# Vaccinia virus OPG098 – Core protein VP8

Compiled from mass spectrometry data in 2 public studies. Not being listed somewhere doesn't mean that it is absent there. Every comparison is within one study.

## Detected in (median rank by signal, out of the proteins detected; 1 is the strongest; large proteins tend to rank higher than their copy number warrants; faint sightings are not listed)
- HFFF-TERT fibroblasts (Homo sapiens with Vaccinia virus) | no. 260 of 7200 (1 study)

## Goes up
- vaccinia virus 4 h vs 18 h mock, in human HFFF-TERT fibroblasts: 2.2-fold (n=3)
- vaccinia virus 6 h vs 18 h mock, in human HFFF-TERT fibroblasts: 4.5-fold (n=3)
- vaccinia virus 8 h vs 18 h mock, in human HFFF-TERT fibroblasts: 12-fold (n=3)
- vaccinia virus 12 h vs 18 h mock, in human HFFF-TERT fibroblasts: 28-fold (n=3); this study has 3 more such comparisons
- vvDD-IL15 vaccinia virus infection vs mock, in human PANC-1 pancreatic carcinoma cells: 7.9-fold (n=4)
- vvDD-IL2 vaccinia virus infection vs mock, in human PANC-1 pancreatic carcinoma cells: 6.1-fold (n=4)

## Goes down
- MG132 (from 2 h after infection) vs no MG132, in vaccinia virus infection at 12 h, in human HFFF-TERT fibroblasts: 3.8-fold (n=3)

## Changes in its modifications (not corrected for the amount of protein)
- S43 phosphorylation (P03295): vvDD-IL2 vaccinia virus infection vs mock, in human PANC-1 pancreatic carcinoma cells: 7.1-fold higher (n=4)